Neurospora crassa fac-1, F-actin-capping protein subunit alpha

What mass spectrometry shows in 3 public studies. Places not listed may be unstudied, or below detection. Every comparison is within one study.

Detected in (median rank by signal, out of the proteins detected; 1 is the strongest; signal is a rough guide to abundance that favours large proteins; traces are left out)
conidia | #600 of 3600 (1 study)
mycelium | #770 of 3600 (1 study)
cultured cells | #730 of 3200 (2 studies, 720 to 730)